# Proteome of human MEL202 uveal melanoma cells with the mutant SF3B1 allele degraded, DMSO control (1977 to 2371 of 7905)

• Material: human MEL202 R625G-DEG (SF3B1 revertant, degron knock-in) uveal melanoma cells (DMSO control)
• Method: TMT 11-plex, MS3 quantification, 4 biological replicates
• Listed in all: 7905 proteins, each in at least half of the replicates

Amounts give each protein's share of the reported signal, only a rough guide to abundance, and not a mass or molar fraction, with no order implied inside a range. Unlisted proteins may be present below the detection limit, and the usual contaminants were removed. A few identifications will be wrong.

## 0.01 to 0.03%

| gene name | accession | protein name |
| --- | --- | --- |
| AASDHPPT | Q9NRN7 | L-aminoadipate-semialdehyde dehydrogenase-phosphopantetheinyl transferase |
| ABCA3 | Q99758 | Phospholipid-transporting ATPase ABCA3 |
| ABCB10 | Q9NRK6 | ATP-binding cassette sub-family B member 10, mitochondrial |
| ABCC4 | O15439 | ATP-binding cassette sub-family C member 4 |
| ACADSB | P45954 | Short/branched chain specific acyl-CoA dehydrogenase, mitochondrial |
| ACAP2 | Q15057 | Arf-GAP with coiled-coil, ANK repeat and PH domain-containing protein 2 |
| ACBD5 | Q5T8D3 | Acyl-CoA-binding domain-containing protein 5 |
| ACOX1 | Q15067 | Peroxisomal acyl-coenzyme A oxidase 1 |
| ACSL4 | O60488 | Long-chain-fatty-acid--CoA ligase 4 |
| ACTG1 | P63261 | Actin, cytoplasmic 2 |
| ADAM10 | O14672 | Disintegrin and metalloproteinase domain-containing protein 10 |
| ADD1 | P35611 | Alpha-adducin |
| AFF4 | Q9UHB7 | AF4/FMR2 family member 4 |
| AGK | Q53H12 | Acylglycerol kinase, mitochondrial |
| AKAP8 | O43823 | A-kinase anchor protein 8 |
| AKAP8L | Q9ULX6 | A-kinase anchor protein 8-like |
| ALDH3A2 | P51648 | Aldehyde dehydrogenase family 3 member A2 |
| ALDH5A1 | P51649 | Succinate-semialdehyde dehydrogenase, mitochondrial |
| AMPD2 | Q01433 | AMP deaminase 2 |
| ANAPC1 | Q9H1A4 | Anaphase-promoting complex subunit 1 |
| ANAPC7 | Q9UJX3 | Anaphase-promoting complex subunit 7 |
| ANKRD50 | Q9ULJ7 | Ankyrin repeat domain-containing protein 50 |
| APAF1 | O14727 | Apoptotic protease-activating factor 1 |
| APRT | P07741 | Adenine phosphoribosyltransferase |
| ARFGAP3 | Q9NP61 | ADP-ribosylation factor GTPase-activating protein 3 |
| ARFIP1 | P53367 | Arfaptin-1 |
| ARHGAP12 | Q8IWW6 | Rho GTPase-activating protein 12 |
| ARID2 | Q68CP9 | AT-rich interactive domain-containing protein 2 |
| ARID4B | Q4LE39 | AT-rich interactive domain-containing protein 4B |
| ARL1 | P40616 | ADP-ribosylation factor-like protein 1 |
| ARL2 | P36404 | ADP-ribosylation factor-like protein 2 |
| ARMCX3 | Q9UH62 | Armadillo repeat-containing X-linked protein 3 |
| ARPC4 | P59998 | Actin-related protein 2/3 complex subunit 4 |
| ATL2 | Q8NHH9 | Atlastin-2 |
| ATP6V0A1 | Q93050 | V-type proton ATPase 116 kDa subunit a 1 |
| ATP6V0A2 | Q9Y487 | V-type proton ATPase 116 kDa subunit a 2 |
| AUP1 | Q9Y679 | Lipid droplet-regulating VLDL assembly factor AUP1 |
| BAZ2A | Q9UIF9 | Bromodomain adjacent to zinc finger domain protein 2A |
| BCAT2 | O15382 | Branched-chain-amino-acid aminotransferase, mitochondrial |
| BLVRA | P53004 | Biliverdin reductase A |
| BUB1B | O60566 | Mitotic checkpoint serine/threonine-protein kinase BUB1 beta |
| CAMSAP1 | Q5T5Y3 | Calmodulin-regulated spectrin-associated protein 1 |
| CAND2 | O75155 | Cullin-associated NEDD8-dissociated protein 2 |
| CAV1 | Q03135 | Caveolin-1 |
| CCDC12 | Q8WUD4 | Coiled-coil domain-containing protein 12 |
| CCDC134 | Q9H6E4 | Coiled-coil domain-containing protein 134 |
| CCDC43 | Q96MW1 | Coiled-coil domain-containing protein 43 |
| CCDC6 | Q16204 | Coiled-coil domain-containing protein 6 |
| CCNK | O75909 | Cyclin-K |
| CDC16 | Q13042 | Cell division cycle protein 16 homolog |
| CDC23 | Q9UJX2 | Cell division cycle protein 23 homolog |
| CDC42BPA | Q5VT25 | Serine/threonine-protein kinase MRCK alpha |
| CENPH | Q9H3R5 | Centromere protein H |
| CERT1 | Q9Y5P4 | Ceramide transfer protein |
| CFL2 | Q9Y281 | Cofilin-2 |
| CHAF1B | Q13112 | Chromatin assembly factor 1 subunit B |
| CHD2 | O14647 | Chromodomain-helicase-DNA-binding protein 2 |
| CHMP4B | Q9H444 | Charged multivesicular body protein 4b |
| CHMP7 | Q8WUX9 | Charged multivesicular body protein 7 |
| CHUK | O15111 | Inhibitor of nuclear factor kappa-B kinase subunit alpha |
| CLPP | Q16740 | ATP-dependent Clp protease proteolytic subunit, mitochondrial |
| CLTB | P09497 | Clathrin light chain B |
| CMSS1 | Q9BQ75 | Protein CMSS1 |
| CMTR1 | Q8N1G2 | Cap-specific mRNA (nucleoside-2'-O-)-methyltransferase 1 |
| CNOT3 | O75175 | CCR4-NOT transcription complex subunit 3 |
| CNPY3 | Q9BT09 | Protein canopy homolog 3 |
| COMMD3-BMI1 | R4GMX3 | COMMD3-BMI1 readthrough |
| COPE | O14579 | Coatomer subunit epsilon |
| COPS3 | Q9UNS2 | COP9 signalosome complex subunit 3 |
| COPS5 | Q92905 | COP9 signalosome complex subunit 5 |
| COPS6 | Q7L5N1 | COP9 signalosome complex subunit 6 |
| CORO1B | Q9BR76 | Coronin-1B |
| CPS1 | P31327 | Carbamoyl-phosphate synthase [ammonia], mitochondrial |
| CTDSPL2 | Q05D32 | CTD small phosphatase-like protein 2 |
| CWC22 | Q9HCG8 | Pre-mRNA-splicing factor CWC22 homolog |
| DAZAP1 | Q96EP5 | DAZ-associated protein 1 |
| DBI | P07108 | Acyl-CoA-binding protein |
| DBR1 | Q9UK59 | Lariat debranching enzyme |
| DCUN1D5 | Q9BTE7 | DCN1-like protein 5 |
| DDAH2 | O95865 | Putative hydrolase DDAH2 |
| DDI2 | Q5TDH0 | Protein DDI1 homolog 2 |
| DDX55 | Q8NHQ9 | ATP-dependent RNA helicase DDX55 |
| DERA | Q9Y315 | Deoxyribose-phosphate aldolase |
| DHRS7 | Q9Y394 | Dehydrogenase/reductase SDR family member 7 |
| DLGAP4 | Q9Y2H0 | Disks large-associated protein 4 |
| DNAJC10 | Q8IXB1 | DnaJ homolog subfamily C member 10 |
| DNAJC3 | Q13217 | DnaJ homolog subfamily C member 3 |
| DNAJC5 | Q9H3Z4 | DnaJ homolog subfamily C member 5 |
| DPM1 | O60762 | Dolichol-phosphate mannosyltransferase subunit 1 |
| DPP7 | Q9UHL4 | Dipeptidyl peptidase 2 |
| DPP9 | Q86TI2 | Dipeptidyl peptidase 9 |
| DSG2 | Q14126 | Desmoglein-2 |
| DUSP3 | P51452 | Dual specificity protein phosphatase 3 |
| DYNC2H1 | Q8NCM8 | Cytoplasmic dynein 2 heavy chain 1 |
| DYRK1A | Q13627 | Dual specificity tyrosine-phosphorylation-regulated kinase 1A |
| EDC3 | Q96F86 | Enhancer of mRNA-decapping protein 3 |
| EDEM3 | Q9BZQ6 | ER degradation-enhancing alpha-mannosidase-like protein 3 |
| EEF1E1 | O43324 | Eukaryotic translation elongation factor 1 epsilon-1 |
| EFL1 | Q7Z2Z2 | Elongation factor-like GTPase 1 |
| EHMT2 | Q96KQ7 | Histone-lysine N-methyltransferase EHMT2 |
| EIF2B3 | Q9NR50 | Translation initiation factor eIF2B subunit gamma |
| EIF3K | Q9UBQ5 | Eukaryotic translation initiation factor 3 subunit K |
| EIF4E | P06730 | Eukaryotic translation initiation factor 4E |
| ELAVL1 | Q15717 | ELAV-like protein 1 |
| ELOC | Q15369 | Elongin-C |
| EMC3 | Q9P0I2 | ER membrane protein complex subunit 3 |
| EMC8 | O43402 | ER membrane protein complex subunit 8 |
| ENDOD1 | O94919 | Endonuclease domain-containing 1 protein |
| ERAL1 | O75616 | GTPase Era, mitochondrial |
| ERGIC1 | Q969X5 | Endoplasmic reticulum-Golgi intermediate compartment protein 1 |
| ESYT2 | A0FGR8 | Extended synaptotagmin-2 |
| EXOC3 | O60645 | Exocyst complex component 3 |
| EXOSC8 | Q96B26 | Exosome complex component RRP43 |
| FAF1 | Q9UNN5 | FAS-associated factor 1 |
| FAF2 | Q96CS3 | FAS-associated factor 2 |
| FAM210A | Q96ND0 | Protein FAM210A |
| FARS2 | O95363 | Phenylalanine--tRNA ligase, mitochondrial |
| FGD4 | Q96M96 | FYVE, RhoGEF and PH domain-containing protein 4 |
| FKBP8 | Q14318 | Peptidyl-prolyl cis-trans isomerase FKBP8 |
| FXR2 | P51116 | RNA-binding protein FXR2 |
| FYCO1 | Q9BQS8 | FYVE and coiled-coil domain-containing protein 1 |
| GABPA | Q06546 | GA-binding protein alpha chain |
| GADD45GIP1 | Q8TAE8 | Large ribosomal subunit protein mL64 |
| GALNT2 | Q10471 | Polypeptide N-acetylgalactosaminyltransferase 2 |
| GBA1 | P04062 | Lysosomal acid glucosylceramidase |
| GCC1 | Q96CN9 | GRIP and coiled-coil domain-containing protein 1 |
| GCLC | P48506 | Glutamate--cysteine ligase catalytic subunit |
| GIPC1 | O14908 | PDZ domain-containing protein GIPC1 |
| GLB1 | P16278 | Beta-galactosidase |
| GLE1 | Q53GS7 | mRNA export factor GLE1 |
| GLRX5 | Q86SX6 | Glutaredoxin-related protein 5, mitochondrial |
| GMDS | O60547 | GDP-mannose 4,6 dehydratase |
| GNL1 | P36915 | Guanine nucleotide-binding protein-like 1 |
| GNL3L | Q9NVN8 | Guanine nucleotide-binding protein-like 3-like protein |
| GNPTAB | Q3T906 | N-acetylglucosamine-1-phosphotransferase subunits alpha/beta |
| GOLGA5 | Q8TBA6 | Golgin subfamily A member 5 |
| GOLIM4 | O00461 | Golgi integral membrane protein 4 |
| GPSM1 | Q86YR5 | G-protein-signaling modulator 1 |
| GRB2 | P62993 | Growth factor receptor-bound protein 2 |
| GRIPAP1 | Q4V328 | GRIP1-associated protein 1 |
| GSS | P48637 | Glutathione synthetase |
| GTF2E2 | P29084 | Transcription initiation factor IIE subunit beta |
| GTF3C5 | Q9Y5Q8 | General transcription factor 3C polypeptide 5 |
| GYG1 | P46976 | Glycogenin-1 |
| HARS2 | P49590 | Histidine--tRNA ligase, mitochondrial |
| hCG_1984214 | I3L0E3 | HCG1984214, isoform CRA_a |
| HEATR3 | Q7Z4Q2 | HEAT repeat-containing protein 3 |
| HECTD3 | Q5T447 | E3 ubiquitin-protein ligase HECTD3 |
| HERC4 | Q5GLZ8 | Probable E3 ubiquitin-protein ligase HERC4 |
| HIBADH | P31937 | 3-hydroxyisobutyrate dehydrogenase, mitochondrial |
| HINT1 | P49773 | Adenosine 5'-monophosphoramidase HINT1 |
| HLA-H | P01893 | Putative HLA class I histocompatibility antigen, alpha chain H |
| HMOX2 | P30519 | Heme oxygenase 2 |
| HNRNPH2 | P55795 | Heterogeneous nuclear ribonucleoprotein H2 |
| HPF1 | Q9NWY4 | Histone PARylation factor 1 |
| HPRT1 | P00492 | Hypoxanthine-guanine phosphoribosyltransferase |
| HSPA14 | Q0VDF9 | Heat shock 70 kDa protein 14 |
| IDH3B | O43837 | Isocitrate dehydrogenase [NAD] subunit beta, mitochondrial |
| IKBKB | O14920 | Inhibitor of nuclear factor kappa-B kinase subunit beta |
| IMPA1 | P29218 | Inositol monophosphatase 1 |
| INCENP | Q9NQS7 | Inner centromere protein |
| INTS3 | Q68E01 | Integrator complex subunit 3 |
| INTS4 | Q96HW7 | Integrator complex subunit 4 |
| IQGAP3 | Q86VI3 | Ras GTPase-activating-like protein IQGAP3 |
| KAT7 | O95251 | Histone acetyltransferase KAT7 |
| KDM3A | Q9Y4C1 | Lysine-specific demethylase 3A |
| KIDINS220 | Q9ULH0 | Kinase D-interacting substrate of 220 kDa |
| KIF14 | Q15058 | Kinesin-like protein KIF14 |
| KIF15 | Q9NS87 | Kinesin-like protein KIF15 |
| KIF1A | Q12756 | Kinesin-like protein KIF1A |
| KIF23 | Q02241 | Kinesin-like protein KIF23 |
| KIF2A | O00139 | Kinesin-like protein KIF2A |
| KNL1 | Q8NG31 | Outer kinetochore KNL1 complex subunit KNL1 |
| LAMA1 | P25391 | Laminin subunit alpha-1 |
| LEMD3 | Q9Y2U8 | Inner nuclear membrane protein Man1 |
| LMAN2L | Q9H0V9 | VIP36-like protein |
| LMCD1 | Q9NZU5 | LIM and cysteine-rich domains protein 1 |
| LNPK | Q9C0E8 | Endoplasmic reticulum junction formation protein lunapark |
| LRRFIP2 | Q9Y608 | Leucine-rich repeat flightless-interacting protein 2 |
| LSM2 | Q9Y333 | U6 snRNA-associated Sm-like protein LSm2 |
| M0R2C6 | M0R2C6 | serine--tRNA ligase |
| M6PR | P20645 | Cation-dependent mannose-6-phosphate receptor |
| MACROH2A2 | Q9P0M6 | Core histone macro-H2A.2 |
| MAP1S | Q66K74 | Microtubule-associated protein 1S |
| MAPRE2 | Q15555 | Microtubule-associated protein RP/EB family member 2 |
| MCM3AP | O60318 | Germinal-center associated nuclear protein |
| MCTS1 | Q9ULC4 | Malignant T-cell-amplified sequence 1 |
| ME1 | P48163 | NADP-dependent malic enzyme |
| MED17 | Q9NVC6 | Mediator of RNA polymerase II transcription subunit 17 |
| MESD | Q14696 | LRP chaperone MESD |
| MET | P08581 | Hepatocyte growth factor receptor |
| METAP1 | P53582 | Methionine aminopeptidase 1 |
| METTL13 | Q8N6R0 | eEF1A lysine and N-terminal methyltransferase |
| METTL16 | Q86W50 | RNA N(6)-adenosine-methyltransferase METTL16 |
| METTL3 | Q86U44 | N(6)-adenosine-methyltransferase catalytic subunit METTL3 |
| MGME1 | Q9BQP7 | Mitochondrial genome maintenance exonuclease 1 |
| MICAL3 | Q7RTP6 | [F-actin]-monooxygenase MICAL3 |
| MIF | P14174 | Macrophage migration inhibitory factor |
| MIPEP | Q99797 | Mitochondrial intermediate peptidase |
| MLH1 | P40692 | DNA mismatch repair protein Mlh1 |
| MLIP | Q5VWP3 | Muscular LMNA-interacting protein |
| MOB1B | Q7L9L4 | MOB kinase activator 1B |
| MON2 | Q7Z3U7 | Protein MON2 homolog |
| MPHOSPH6 | Q99547 | M-phase phosphoprotein 6 |
| MRI1 | Q9BV20 | Methylthioribose-1-phosphate isomerase |
| MRPL1 | Q9BYD6 | Large ribosomal subunit protein uL1m |
| MRPL11 | Q9Y3B7 | Large ribosomal subunit protein uL11m |
| MRPL20 | Q9BYC9 | Large ribosomal subunit protein bL20m |
| MRPL41 | Q8IXM3 | Large ribosomal subunit protein mL41 |
| MRPL46 | Q9H2W6 | Large ribosomal subunit protein mL46 |
| MRPL58 | Q14197 | Large ribosomal subunit protein mL62 |
| MRPS35 | P82673 | Small ribosomal subunit protein mS35 |
| MRPS9 | P82933 | Small ribosomal subunit protein uS9m |
| MSH3 | P20585 | DNA mismatch repair protein Msh3 |
| MTAP | Q13126 | S-methyl-5'-thioadenosine phosphorylase |
| MVK | Q03426 | Mevalonate kinase |
| MYDGF | Q969H8 | Myeloid-derived growth factor |
| NACC1 | Q96RE7 | Nucleus accumbens-associated protein 1 |
| NAGK | Q9UJ70 | N-acetyl-D-glucosamine kinase |
| NCLN | Q969V3 | BOS complex subunit NCLN |
| NDUFA4 | O00483 | Cytochrome c oxidase subunit NDUFA4 |
| NDUFAF1 | Q9Y375 | Complex I intermediate-associated protein 30, mitochondrial |
| NDUFAF4 | Q9P032 | NADH dehydrogenase [ubiquinone] 1 alpha subcomplex assembly factor 4 |
| NDUFB10 | O96000 | NADH dehydrogenase [ubiquinone] 1 beta subcomplex subunit 10 |
| NDUFB5 | O43674 | NADH dehydrogenase [ubiquinone] 1 beta subcomplex subunit 5, mitochondrial |
| NDUFS4 | O43181 | NADH dehydrogenase [ubiquinone] iron-sulfur protein 4, mitochondrial |
| NELFE | P18615 | Negative elongation factor E |
| NENF | Q9UMX5 | Neudesin |
| NF2 | P35240 | Merlin |
| NOA1 | Q8NC60 | Nitric oxide-associated protein 1 |
| NOB1 | Q9ULX3 | RNA-binding protein NOB1 |
| NOL8 | Q76FK4 | Nucleolar protein 8 |
| NOTCH2 | Q04721 | Neurogenic locus notch homolog protein 2 |
| NPC2 | P61916 | NPC intracellular cholesterol transporter 2 |
| NSDHL | Q15738 | Sterol-4-alpha-carboxylate 3-dehydrogenase, decarboxylating |
| NSUN5 | Q96P11 | 28S rRNA (cytosine-C(5))-methyltransferase |
| NT5DC1 | Q5TFE4 | 5'-nucleotidase domain-containing protein 1 |
| NUDT12 | Q9BQG2 | NAD-capped RNA hydrolase NUDT12 |
| NUDT15 | Q9NV35 | Nucleotide triphosphate diphosphatase NUDT15 |
| NXF1 | Q9UBU9 | Nuclear RNA export factor 1 |
| ODR4 | Q5SWX8 | Protein odr-4 homolog |
| OGA | O60502 | Protein O-GlcNAcase |
| OTUB1 | Q96FW1 | Ubiquitin thioesterase OTUB1 |
| OTUD4 | Q01804 | OTU domain-containing protein 4 |
| OXR1 | Q8N573 | Oxidation resistance protein 1 |
| P4HA2 | O15460 | Prolyl 4-hydroxylase subunit alpha-2 |
| PALM2-AKAP2 | B1ALY0 | PALM2-AKAP2 readthrough |
| PATL1 | Q86TB9 | Protein PAT1 homolog 1 |
| PAXBP1 | Q9Y5B6 | PAX3- and PAX7-binding protein 1 |
| PBXIP1 | Q96AQ6 | Pre-B-cell leukemia transcription factor-interacting protein 1 |
| PDPK1 | O15530 | 3-phosphoinositide-dependent protein kinase 1 |
| PDPR | Q8NCN5 | Pyruvate dehydrogenase phosphatase regulatory subunit, mitochondrial |
| PELP1 | Q8IZL8 | Proline-, glutamic acid- and leucine-rich protein 1 |
| PFDN2 | Q9UHV9 | Prefoldin subunit 2 |
| PFDN5 | Q99471 | Prefoldin subunit 5 |
| PFKL | P17858 | ATP-dependent 6-phosphofructokinase, liver type |
| PGAM5 | Q96HS1 | Serine/threonine-protein phosphatase PGAM5, mitochondrial |
| PHF14 | O94880 | PHD finger protein 14 |
| PHYHIPL | Q96FC7 | Phytanoyl-CoA hydroxylase-interacting protein-like |
| PLA2G4A | P47712 | Cytosolic phospholipase A2 |
| PLOD2 | O00469 | Procollagen-lysine,2-oxoglutarate 5-dioxygenase 2 |
| PML | P29590 | Protein PML |
| PMS2 | P54278 | Mismatch repair endonuclease PMS2 |
| POLR1B | Q9H9Y6 | DNA-directed RNA polymerase I subunit RPA2 |
| POLR1E | Q9GZS1 | DNA-directed RNA polymerase I subunit RPA49 |
| POLR3B | Q9NW08 | DNA-directed RNA polymerase III subunit RPC2 |
| PPIL2 | Q13356 | RING-type E3 ubiquitin-protein ligase PPIL2 |
| PPP1R9B | Q96SB3 | Neurabin-2 |
| PPP3CA | Q08209 | Protein phosphatase 3 catalytic subunit alpha |
| PPP4R1 | Q8TF05 | Serine/threonine-protein phosphatase 4 regulatory subunit 1 |
| PPP6C | O00743 | Serine/threonine-protein phosphatase 6 catalytic subunit |
| PRKACA | P17612 | cAMP-dependent protein kinase catalytic subunit alpha |
| PRORP | O15091 | Mitochondrial ribonuclease P catalytic subunit |
| PRPS1 | P60891 | Ribose-phosphate pyrophosphokinase 1 |
| PRPS2 | P11908 | Ribose-phosphate pyrophosphokinase 2 |
| PRPSAP1 | Q14558 | Phosphoribosyl pyrophosphate synthase-associated protein 1 |
| PSMB1 | P20618 | Proteasome subunit beta type-1 |
| PSMB3 | P49720 | Proteasome subunit beta type-3 |
| PSMD5 | Q16401 | 26S proteasome non-ATPase regulatory subunit 5 |
| PTGES3 | Q15185 | Prostaglandin E synthase 3 |
| PTK7 | Q13308 | Inactive tyrosine-protein kinase 7 |
| PTMA | P06454 | Prothymosin alpha |
| PTPRJ | Q12913 | Receptor-type tyrosine-protein phosphatase eta |
| PURA | Q00577 | Transcriptional activator protein Pur-alpha |
| PUS1 | Q9Y606 | Pseudouridylate synthase 1 homolog |
| PXN | P49023 | Paxillin |
| PYCR2 | Q96C36 | Pyrroline-5-carboxylate reductase 2 |
| QKI | Q96PU8 | KH domain-containing RNA-binding protein QKI |
| RAB12 | Q6IQ22 | Ras-related protein Rab-12 |
| RAB4A | P20338 | Ras-related protein Rab-4A |
| RABGEF1 | Q9UJ41 | Rab5 GDP/GTP exchange factor |
| RABL6 | Q3YEC7 | Rab-like protein 6 |
| RAD18 | Q9NS91 | E3 ubiquitin-protein ligase RAD18 |
| RAP2B | P61225 | Ras-related protein Rap-2b |
| RB1CC1 | Q8TDY2 | RB1-inducible coiled-coil protein 1 |
| RBBP5 | Q15291 | Retinoblastoma-binding protein 5 |
| RBM19 | Q9Y4C8 | Probable RNA-binding protein 19 |
| RBM22 | Q9NW64 | Pre-mRNA-splicing factor RBM22 |
| RBM33 | Q96EV2 | RNA-binding protein 33 |
| RFC3 | P40938 | Replication factor C subunit 3 |
| RFC5 | P40937 | Replication factor C subunit 5 |
| RIDA | P52758 | 2-iminobutanoate/2-iminopropanoate deaminase |
| RILPL1 | Q5EBL4 | RILP-like protein 1 |
| RLF | Q13129 | Zinc finger protein Rlf |
| RMDN3 | Q96TC7 | Regulator of microtubule dynamics protein 3 |
| RNGTT | O60942 | mRNA-capping enzyme |
| RPL37A | P61513 | Large ribosomal subunit protein eL43 |
| RRM2 | P31350 | Ribonucleoside-diphosphate reductase subunit M2 |
| RRP8 | O43159 | Ribosomal RNA-processing protein 8 |
| RRP9 | O43818 | U3 small nucleolar RNA-interacting protein 2 |
| RUFY1 | Q96T51 | RUN and FYVE domain-containing protein 1 |
| SAP18 | O00422 | Histone deacetylase complex subunit SAP18 |
| SAR1A | Q9NR31 | Small COPII coat GTPase SAR1A |
| SCD | O00767 | Stearoyl-CoA desaturase |
| SCFD1 | Q8WVM8 | Sec1 family domain-containing protein 1 |
| SCML2 | Q9UQR0 | Sex comb on midleg-like protein 2 |
| SDCBP | O00560 | Syntenin-1 |
| SEPTIN10 | Q9P0V9 | Septin-10 |
| SH3BP1 | Q9Y3L3 | SH3 domain-binding protein 1 |
| SH3GL1 | Q99961 | Endophilin-A2 |
| SHCBP1 | Q8NEM2 | SHC SH2 domain-binding protein 1 |
| SKP1 | P63208 | S-phase kinase-associated protein 1 |
| SLC12A2 | P55011 | Solute carrier family 12 member 2 |
| SLC4A1AP | Q9BWU0 | Kanadaptin |
| SMARCB1 | Q12824 | SWI/SNF-related matrix-associated actin-dependent regulator of chromatin subfamily B member 1 |
| SMN1 | Q16637 | Survival motor neuron protein |
| SMNDC1 | O75940 | Survival of motor neuron-related-splicing factor 30 |
| SMYD2 | Q9NRG4 | N-lysine methyltransferase SMYD2 |
| SNRPB | P14678 | Small nuclear ribonucleoprotein-associated proteins B and B' |
| SNX12 | Q9UMY4 | Sorting nexin-12 |
| SNX9 | Q9Y5X1 | Sorting nexin-9 |
| SORBS2 | O94875 | Sorbin and SH3 domain-containing protein 2 |
| SORT1 | Q99523 | Sortilin |
| SPAG7 | O75391 | Sperm-associated antigen 7 |
| SPG11 | Q96JI7 | Spatacsin |
| SPTLC2 | O15270 | Serine palmitoyltransferase 2 |
| SRM | P19623 | Spermidine synthase |
| SRPRA | P08240 | Signal recognition particle receptor subunit alpha |
| SRRM1 | Q8IYB3 | Serine/arginine repetitive matrix protein 1 |
| STIM1 | Q13586 | Stromal interaction molecule 1 |
| STK24 | Q9Y6E0 | Serine/threonine-protein kinase 24 |
| STXBP1 | P61764 | Syntaxin-binding protein 1 |
| TAF15 | Q92804 | TATA-binding protein-associated factor 2N |
| TECR | Q9NZ01 | Very-long-chain enoyl-CoA reductase |
| TFB2M | Q9H5Q4 | Dimethyladenosine transferase 2, mitochondrial |
| TFIP11 | Q9UBB9 | Tuftelin-interacting protein 11 |
| THNSL1 | Q8IYQ7 | Threonine synthase-like 1 |
| THUMPD3 | Q9BV44 | tRNA (guanine(6)-N(2))-methyltransferase THUMP3 |
| TIMM50 | Q3ZCQ8 | Mitochondrial import inner membrane translocase subunit TIM50 |
| TMED9 | Q9BVK6 | Transmembrane emp24 domain-containing protein 9 |
| TMEM65 | Q6PI78 | Transmembrane protein 65 |
| TMSB10 | P63313 | Thymosin beta-10 |
| TOPBP1 | Q92547 | DNA topoisomerase 2-binding protein 1 |
| TP53BP2 | Q13625 | Apoptosis-stimulating of p53 protein 2 |
| TRIM24 | O15164 | Transcription intermediary factor 1-alpha |
| TRIM56 | Q9BRZ2 | E3 ubiquitin-protein ligase TRIM56 |
| TRIO | O75962 | Triple functional domain protein |
| TRMT1L | Q7Z2T5 | tRNA (guanine(27)-N(2))-dimethyltransferase |
| TSC22D4 | Q9Y3Q8 | TSC22 domain family protein 4 |
| TTC28 | Q96AY4 | Tetratricopeptide repeat protein 28 |
| TTF2 | Q9UNY4 | Transcription termination factor 2 |
| TUBB3 | Q13509 | Tubulin beta-3 chain |
| TUSC3 | Q13454 | Dolichyl-diphosphooligosaccharide--protein glycosyltransferase subunit TUSC3 |
| TXNRD2 | Q9NNW7 | Thioredoxin reductase 2, mitochondrial |
| UBA3 | Q8TBC4 | NEDD8-activating enzyme E1 catalytic subunit |
| UBE2E1 | sp | Ubiquitin-conjugating enzyme E2 E1 |
| UBE2H | P62256 | Ubiquitin-conjugating enzyme E2 H |
| UBE2K | P61086 | Ubiquitin-conjugating enzyme E2 K |
| UBE2L3 | P68036 | Ubiquitin-conjugating enzyme E2 L3 |
| UBE2T | Q9NPD8 | Ubiquitin-conjugating enzyme E2 T |
| UBLCP1 | Q8WVY7 | Ubiquitin-like domain-containing CTD phosphatase 1 |
| UBXN7 | O94888 | UBX domain-containing protein 7 |
| URB2 | Q14146 | Unhealthy ribosome biogenesis protein 2 homolog |
| USP3 | Q9Y6I4 | Ubiquitin carboxyl-terminal hydrolase 3 |
| UTP3 | Q9NQZ2 | Something about silencing protein 10 |
| VAPB | O95292 | Vesicle-associated membrane protein-associated protein B/C |
| VPS13A | Q96RL7 | Intermembrane lipid transfer protein VPS13A |
| VPS29 | Q9UBQ0 | Vacuolar protein sorting-associated protein 29 |
| VPS45 | Q9NRW7 | Vacuolar protein sorting-associated protein 45 |
| VPS50 | Q96JG6 | Syndetin |
| WASL | O00401 | Actin nucleation-promoting factor WASL |
| WDR26 | Q9H7D7 | WD repeat-containing protein 26 |
| WDR5 | P61964 | WD repeat-containing protein 5 |
| WDR91 | A4D1P6 | WD repeat-containing protein 91 |
| WIZ | O95785 | Protein Wiz |
| XPC | Q01831 | DNA repair protein complementing XP-C cells |
| XRCC1 | P18887 | DNA repair protein XRCC1 |
| XRCC4 | Q13426 | DNA repair protein XRCC4 |
| XRN1 | Q8IZH2 | 5'-3' exoribonuclease 1 |
| YKT6 | O15498 | Synaptobrevin homolog YKT6 |
| YTHDC2 | Q9H6S0 | 3'-5' RNA helicase YTHDC2 |
| ZC3H4 | Q9UPT8 | Zinc finger CCCH domain-containing protein 4 |
| ZMAT2 | Q96NC0 | Zinc finger matrin-type protein 2 |
| ZNF516 | Q92618 | Zinc finger protein 516 |
| ZYX | Q15942 | Zyxin |